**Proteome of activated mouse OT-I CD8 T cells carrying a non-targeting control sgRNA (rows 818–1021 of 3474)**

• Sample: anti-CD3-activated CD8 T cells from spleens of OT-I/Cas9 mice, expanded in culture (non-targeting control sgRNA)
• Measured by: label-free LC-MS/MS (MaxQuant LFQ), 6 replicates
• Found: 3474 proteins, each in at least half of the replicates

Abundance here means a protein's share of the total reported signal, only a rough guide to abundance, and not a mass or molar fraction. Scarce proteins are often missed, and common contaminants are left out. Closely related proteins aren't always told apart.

Ras-related C3 botulinum toxin substrate 1 (Rac1/Rac3): 200 ppm; Histidine--tRNA ligase, cytoplasmic (Hars1): 200 ppm; Splicing factor 3A subunit 3 (Sf3a3): 200 ppm; Cytochrome c, somatic (Cycs): 200 ppm; Protein FAM162A (Fam162a): 200 ppm; Argininosuccinate synthase (Ass1): 200 ppm; Programmed cell death protein 10 (Pdcd10): 200 ppm; ATP-dependent RNA helicase DHX15 (Dhx15): 200 ppm; Fermitin family homolog 3 (Fermt3): 200 ppm; Cytochrome b-c1 complex subunit Rieske, mitochondrial (Uqcrfs1): 200 ppm.
Protein phosphatase 1 regulatory subunit 12A (Ppp1r12a): 200 ppm; Bifunctional methylenetetrahydrofolate dehydrogenase/cyclohydrolase, mitochondrial (Mthfd2): 200 ppm; Enoyl-CoA delta isomerase 1, mitochondrial (Eci1): 200 ppm; Granzyme G (Gzmg): 200 ppm; Ribose-phosphate pyrophosphokinase 1 (Prps1): 200 ppm; Endophilin-B1 (Sh3glb1): 200 ppm; Aspartate aminotransferase, cytoplasmic (Got1): 200 ppm; Eukaryotic translation initiation factor 3 subunit E (Eif3e): 200 ppm; Lymphocyte cytosolic protein 2 (Lcp2): 190 ppm; Signal recognition particle subunit SRP68 (Srp68): 190 ppm.
PEST proteolytic signal-containing nuclear protein (Pcnp): 190 ppm; BUB3-interacting and GLEBS motif-containing protein ZNF207 (Znf207): 190 ppm; Splicing factor 3B subunit 3 (Sf3b3): 190 ppm; Hydroxymethylglutaryl-CoA synthase, cytoplasmic (Hmgcs1): 190 ppm; Stromal cell-derived factor 2-like protein 1 (Sdf2l1): 190 ppm; DnaJ homolog subfamily C member 7 (Dnajc7): 190 ppm; ATP-dependent RNA helicase DDX18 (Ddx18): 190 ppm; Protein ELYS (Ahctf1): 190 ppm; Ferritin light chain 1 (Ftl1): 190 ppm; Signal peptidase complex subunit 2 (Spcs2): 190 ppm.
Sorting nexin-3 (Snx3): 190 ppm; Protein SGT1 homolog (Sugt1): 190 ppm; RNA-binding protein 39 (Rbm39): 190 ppm; Ubiquitin carboxyl-terminal hydrolase isozyme L5 (Uchl5): 190 ppm; MICOS complex subunit Mic19 (Chchd3): 190 ppm; Transmembrane emp24 domain-containing protein 10 (Tmed10): 190 ppm; Activator of 90 kDa heat shock protein ATPase homolog 1 (Ahsa1): 190 ppm; Elongin-C (Eloc): 190 ppm; Eukaryotic translation initiation factor 3 subunit F (Eif3f): 190 ppm; Mitotic checkpoint protein BUB3 (Bub3): 190 ppm.
Obscurin (Obscn): 190 ppm; Serine/threonine-protein phosphatase 2A 65 kDa regulatory subunit A beta isoform (Ppp2r1b): 190 ppm; Actin nucleation-promoting factor WAS (Was): 190 ppm; Sister chromatid cohesion protein PDS5 homolog B (Pds5b): 190 ppm; N-alpha-acetyltransferase 50 (Naa50): 190 ppm; Nuclear pore complex protein Nup93 (Nup93): 190 ppm; Brain acid soluble protein 1 (Basp1): 190 ppm; Alanine--tRNA ligase, cytoplasmic (Aars1): 190 ppm; Inositol-3-phosphate synthase 1 (Isyna1): 190 ppm; WD repeat-containing protein 43 (Wdr43): 190 ppm.
Poly(U)-binding-splicing factor PUF60 (Puf60): 190 ppm; Ena/VASP-like protein (Evl): 190 ppm; Protein unc-45 homolog A (Unc45a): 190 ppm; Large ribosomal subunit protein uL30-like 1 (Rpl7l1): 190 ppm; CCHC-type zinc finger nucleic acid binding protein (Cnbp): 190 ppm; Spliceosome-associated protein CWC15 homolog (Cwc15): 190 ppm; Ubiquitin carboxyl-terminal hydrolase 5 (Usp5): 190 ppm; Coiled-coil-helix-coiled-coil-helix domain-containing protein 2 (Chchd2): 180 ppm; Phenylalanine--tRNA ligase alpha subunit (Farsa): 180 ppm; Tropomodulin-3 (Tmod3): 180 ppm.
Cytochrome b-c1 complex subunit 6, mitochondrial (Uqcrh): 180 ppm; UV excision repair protein RAD23 homolog B (Rad23b): 180 ppm; DNA-binding protein SATB1 (Satb1): 180 ppm; Calpain small subunit 1 (Capns1): 180 ppm; Asparagine--tRNA ligase, cytoplasmic (Nars1): 180 ppm; Flavin-containing monooxygenase 5 (Fmo5): 180 ppm; Coiled-coil domain-containing protein 50 (Ccdc50): 180 ppm; Core-binding factor subunit beta (Cbfb): 180 ppm; Ribosome-binding protein 1 (Rrbp1): 180 ppm; Polypyrimidine tract-binding protein 3 (Ptbp3): 180 ppm.
SH3 domain-containing kinase-binding protein 1 (Sh3kbp1): 180 ppm; Nucleoprotein TPR (Tpr): 180 ppm; Pyruvate dehydrogenase E1 component subunit beta, mitochondrial (Pdhb): 180 ppm; DNA topoisomerase 1 (Top1): 180 ppm; Transcription elongation factor SPT5 (Supt5h): 180 ppm; H-2 class I histocompatibility antigen, D-37 alpha chain (H2-T23): 180 ppm; Cold shock domain-containing protein E1 (Csde1): 180 ppm; Insulin-degrading enzyme (Ide): 180 ppm; Stimulator of interferon genes protein (Sting1): 180 ppm; Mesencephalic astrocyte-derived neurotrophic factor (Manf): 180 ppm.
DNA (cytosine-5)-methyltransferase 1 (Dnmt1): 180 ppm; Eukaryotic translation initiation factor 5 (Eif5): 180 ppm; Pyruvate dehydrogenase E1 component subunit alpha, somatic form, mitochondrial (Pdha1): 180 ppm; Coatomer subunit gamma-1 (Copg1): 180 ppm; Elongin-B (Elob): 180 ppm; Protein arginine N-methyltransferase 5 (Prmt5): 180 ppm; Zyxin (Zyx): 180 ppm; ATPase family AAA domain-containing protein 3A (Atad3a): 180 ppm; Probable rRNA-processing protein EBP2 (Ebna1bp2): 180 ppm; Ubiquitin-associated protein 2-like (Ubap2l): 180 ppm.
YTH domain-containing family protein 2 (Ythdf2): 180 ppm; NADH dehydrogenase [ubiquinone] 1 alpha subcomplex subunit 12 (Ndufa12): 180 ppm; Cyclic AMP-responsive element-binding protein 1 (Creb1): 180 ppm; Prefoldin subunit 1 (Pfdn1): 180 ppm; Septin-6 (Septin6): 180 ppm; Eukaryotic translation elongation factor 1 epsilon-1 (Eef1e1): 180 ppm, found in 5 of 6; Nuclear transport factor 2 (Nutf2): 180 ppm; GTP-binding protein 4 (Gtpbp4): 180 ppm; Phosphoribosylformylglycinamidine synthase (Pfas): 180 ppm; Serrate RNA effector molecule homolog (Srrt): 180 ppm.
Cytosol aminopeptidase (Lap3): 180 ppm; Cell growth-regulating nucleolar protein (Lyar): 180 ppm; Endoplasmic reticulum resident protein 29 (Erp29): 180 ppm; Ribosome biogenesis protein BOP1 (Bop1): 180 ppm; ATP-dependent RNA helicase DDX19A (Ddx19a): 180 ppm; Ras-related protein Rab-8A (Rab8a): 180 ppm; Protein DEK (Dek): 170 ppm; Huntingtin-interacting protein K (Hypk): 170 ppm; Ganglioside GM2 activator (Gm2a): 170 ppm; Prefoldin subunit 3 (Vbp1): 170 ppm.
Nucleolar protein 16 (Nop16): 170 ppm; Pescadillo homolog (Pes1): 170 ppm; Proliferation marker protein Ki-67 (Mki67): 170 ppm; Histone H1.0 (H1-0): 170 ppm; Serine/threonine-protein kinase mTOR (Mtor): 170 ppm, found in 5 of 6; Coiled-coil domain-containing protein 88B (Ccdc88b): 170 ppm; Thioredoxin domain-containing protein 17 (Txndc17): 170 ppm; 28 kDa heat- and acid-stable phosphoprotein (Pdap1): 170 ppm; Prefoldin subunit 2 (Pfdn2): 170 ppm; Mitochondrial import inner membrane translocase subunit Tim8 B (Timm8b): 170 ppm.
Protein phosphatase 1G (Ppm1g): 170 ppm; Mitochondrial import inner membrane translocase subunit TIM50 (Timm50): 170 ppm; Thimet oligopeptidase (Thop1): 170 ppm; Inosine-5'-monophosphate dehydrogenase 1 (Impdh1): 170 ppm; NADH dehydrogenase [ubiquinone] 1 alpha subcomplex subunit 2 (Ndufa2): 170 ppm; DnaJ homolog subfamily C member 3 (Dnajc3): 170 ppm; Telomerase RNA component interacting RNase (Trir): 170 ppm; NADH dehydrogenase [ubiquinone] flavoprotein 1, mitochondrial (Ndufv1): 170 ppm; Transcription factor BTF3 (Btf3): 170 ppm; Chromosome-associated kinesin KIF4 (Kif4): 170 ppm.
Nuclear mitotic apparatus protein 1 (Numa1): 170 ppm; Pyrroline-5-carboxylate reductase 2 (Pycr2): 170 ppm; GRIP and coiled-coil domain-containing protein 2 (Gcc2): 170 ppm, found in 3 of 6; Heterogeneous nuclear ribonucleoprotein D-like (Hnrnpdl): 170 ppm; U3 small nucleolar RNA-associated protein 18 homolog (Utp18): 170 ppm; Cleavage and polyadenylation specificity factor subunit 6 (Cpsf6): 170 ppm; Ras association domain-containing protein 5 (Rassf5): 170 ppm; U2 snRNP-associated SURP motif-containing protein (U2surp): 170 ppm; Oxygen-dependent coproporphyrinogen-III oxidase, mitochondrial (Cpox): 170 ppm; Fructose-bisphosphate aldolase C (Aldoc): 170 ppm.
PDZ and LIM domain protein 1 (Pdlim1): 170 ppm; SRA stem-loop-interacting RNA-binding protein, mitochondrial (Slirp): 170 ppm; RNA transcription, translation and transport factor protein (RTRAF): 170 ppm; 26S proteasome non-ATPase regulatory subunit 1 (Psmd1): 170 ppm; 2'-5'-oligoadenylate synthase 3 (Oas3): 170 ppm; Sodium/potassium-transporting ATPase subunit beta-3 (Atp1b3): 170 ppm; Septin-2 (Septin2): 170 ppm; Parathymosin (Ptms): 170 ppm; Uridine 5'-monophosphate synthase (Umps): 170 ppm; NADH-ubiquinone oxidoreductase 75 kDa subunit, mitochondrial (Ndufs1): 160 ppm.
Neutral alpha-glucosidase AB (Ganab): 160 ppm; Bridging integrator 2 (Bin2): 160 ppm; Protein dpy-30 homolog (Dpy30): 160 ppm; H/ACA ribonucleoprotein complex subunit DKC1 (Dkc1): 160 ppm; Glutamine--tRNA ligase (Qars1): 160 ppm; Fatty acid-binding protein 5 (Fabp5): 160 ppm; Arf-GAP with coiled-coil, ANK repeat and PH domain-containing protein 1 (Acap1): 160 ppm; Cytochrome b-c1 complex subunit 7 (Uqcrb): 160 ppm; ATP-binding cassette sub-family E member 1 (Abce1): 160 ppm; Glutathione reductase, mitochondrial (Gsr): 160 ppm.
SAM and SH3 domain-containing protein 3 (Sash3): 160 ppm; Embigin (Emb): 160 ppm; Eukaryotic translation initiation factor 3 subunit M (Eif3m): 160 ppm; UDP-glucose:glycoprotein glucosyltransferase 1 (Uggt1): 160 ppm; Non-selective voltage-gated ion channel VDAC3 (Vdac3): 160 ppm; Lon protease homolog, mitochondrial (Lonp1): 160 ppm; Succinate dehydrogenase [ubiquinone] iron-sulfur subunit, mitochondrial (Sdhb): 160 ppm; NudC domain-containing protein 2 (Nudcd2): 160 ppm; Structural maintenance of chromosomes protein 2 (Smc2): 160 ppm; Translocon-associated protein subunit alpha (Ssr1): 160 ppm.
Oligoribonuclease, mitochondrial (Rexo2): 160 ppm; Elongator complex protein 3 (Elp3): 160 ppm, found in 5 of 6; Alpha-ketoglutarate dehydrogenase component 4 (Kgd4): 160 ppm; Homeodomain-only protein (Hopx): 160 ppm; 3-ketoacyl-CoA thiolase, mitochondrial (Acaa2): 160 ppm; Heterogeneous nuclear ribonucleoprotein U-like protein 1 (Hnrnpul1): 160 ppm; Transcription elongation factor A protein 1 (Tcea1): 160 ppm; 2-oxoglutarate dehydrogenase complex component E1 (Ogdh): 160 ppm; pre-rRNA 2'-O-ribose RNA methyltransferase FTSJ3 (Ftsj3): 160 ppm; U5 small nuclear ribonucleoprotein 200 kDa helicase (Snrnp200): 160 ppm.
Pinin (Pnn): 160 ppm; Dynein light chain roadblock-type 1 (Dynlrb1): 160 ppm; Guanine nucleotide-binding protein-like 3 (Gnl3): 160 ppm; Pro-interleukin-16 (Il16): 160 ppm; Protein-glutamine gamma-glutamyltransferase 2 (Tgm2): 160 ppm; RNA-binding protein with serine-rich domain 1 (Rnps1): 160 ppm; Eukaryotic translation initiation factor 4 gamma 2 (Eif4g2): 160 ppm; NADH dehydrogenase [ubiquinone] iron-sulfur protein 6, mitochondrial (Ndufs6): 160 ppm; Prolyl 4-hydroxylase subunit alpha-1 (P4ha1): 160 ppm; Glyoxalase domain-containing protein 4 (Glod4): 160 ppm.
Kinesin-like protein KIF11 (Kif11): 160 ppm; Sp110 nuclear body protein (Sp110): 150 ppm; ATP-dependent RNA helicase DDX24 (Ddx24): 150 ppm; CD48 antigen (Cd48): 150 ppm; U6 snRNA-associated Sm-like protein LSm6 (Lsm6): 150 ppm; Mitochondrial carrier homolog 1 (Mtch1): 150 ppm, found in 5 of 6; SWI/SNF-related matrix-associated actin-dependent regulator of chromatin subfamily A member 5 (Smarca5): 150 ppm; Nuclear pore complex protein Nup214 (Nup214): 150 ppm; Ribosome maturation protein SBDS (Sbds): 150 ppm; RNA-binding protein FXR1 (Fxr1): 150 ppm.
Cleavage stimulation factor subunit 1 (Cstf1): 150 ppm; NEDD8 ultimate buster 1 (Nub1): 150 ppm; Succinate--CoA ligase [ADP/GDP-forming] subunit alpha, mitochondrial (Suclg1): 150 ppm; Piezo-type mechanosensitive ion channel component 2 (Piezo2): 150 ppm, found in 3 of 6.